Title: Sus scrofa SELENBP1, Methanethiol oxidase [A0A5G2R8J3]

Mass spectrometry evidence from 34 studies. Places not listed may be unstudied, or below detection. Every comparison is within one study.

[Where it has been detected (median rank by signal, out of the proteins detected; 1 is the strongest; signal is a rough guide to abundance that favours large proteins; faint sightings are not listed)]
• cecum; no. 50 of 3500 (1 study)
• proximal colon; no. 67 of 3500 (1 study)
• pituitary gland; no. 120 of 6400 (1 study)
• caudate nucleus; no. 110 of 5100 (1 study)
• pancreas; no. 130 of 6500 (2 studies, 40 to 220)
• cerebral cortex; no. 130 of 4600 (1 study)
• distal colon; no. 110 of 3200 (1 study)
• airway leukocytes; no. 140 of 2400 (1 study)
• lung; no. 200 of 4600 (1 study)
• kidney; no. 180 of 3300 (1 study)
• lung lower lobe; no. 200 of 3200 (1 study)
• lung; no. 230 of 4200 (2 studies, 190 to 270)
• breast; no. 180 of 2200 (1 study)
• lung upper lobe; no. 210 of 2900 (1 study)
• right ventricle; no. 290 of 5000 (1 study)
• right atrium; no. 330 of 5200 (1 study)
• left atrium; no. 330 of 5200 (1 study)
• liver; no. 290 of 3700 (2 studies, 56 to 520)
• stomach pylorus; no. 270 of 3000 (1 study)
• stomach fundus; no. 260 of 2400 (1 study)
• vocal fold; no. 250 of 1600 (1 study)
• artery; no. 290 of 2100 (1 study)
• left ventricle; no. 460 of 5000 (1 study)
• skeletal muscle; no. 300 of 1900 (2 studies, 210 to 380)
• duodenum; no. 410 of 3500 (1 study)
• ileum; no. 410 of 3300 (1 study)
• jejunum; no. 430 of 3500 (1 study)
• fermented sausage (Sus scrofa with Lactococcus lactis); no. 330 of 1900 (1 study)
• endometrium; no. 540 of 5100 (1 study)
• heart; no. 410 of 2400 (1 study)
• blood plasma; no. 280 of 1000 (1 study)
• ileal contents; no. 160 of 270 (1 study)
• heart left ventricle; no. 580 of 2400 (2 studies, 480 to 680)
• jejunum (Sus scrofa domesticus with Porcine epidemic diarrhea virus); no. 450 of 1300 (1 study)
• cerebrospinal fluid; no. 360 of 740 (1 study)
• jejunum; no. 480 of 1300 (1 study)
• longissimus dorsi muscle; no. 960 of 5100 (1 study)
• heart; no. 510 of 1400 (1 study)
• small intestine submucosa; no. 510 of 1300 (1 study)
• anterior pituitary cells; no. 1300 of 6400 (1 study)
• pancreatic ductal organoids; no. 1800 of 8300 (1 study)
• granulosa cells; no. 1700 of 3700 (2 studies, 1300 to 2200)
• peripheral blood mononuclear cells; no. 1900 of 2800 (1 study)

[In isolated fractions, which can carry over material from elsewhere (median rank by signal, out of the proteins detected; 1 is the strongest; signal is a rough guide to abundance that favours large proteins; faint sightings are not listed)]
• liver, cytosol; no. 24 of 1300 (1 study)
• kidney, cytosol; no. 140 of 1600 (1 study)
• liver, microsomes; no. 160 of 1800 (1 study)
• liver, microsomes; no. 200 of 1600 (1 study)
• gastric parietal cells, stimulation-associated vesicles; no. 450 of 2400 (1 study)
• gastric parietal cells, tubulovesicles; no. 470 of 2400 (1 study)
• artery, decellularized extracellular matrix; no. 480 of 2400 (1 study)

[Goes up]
• 6 months vs 0 months old, large-body Lijiang pigs — longissimus dorsi muscle of large-body Lijiang pigs — 1.8× (n=3)

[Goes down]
• born to hyperglycemic mothers vs born to normoglycemic mothers — liver of 3-day-old wild-type piglets — 1.6× (n=9)
• Duchenne muscular dystrophy model (DMD exon 52 deletion) vs wild type — skeletal muscle (tibialis cranialis) of 3.5-month-old pigs — 2.7× (n=3)

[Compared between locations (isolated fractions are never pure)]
• jejunum vs proximal colon — gastrointestinal mucus of adult pig — 1.6× lower (n=3)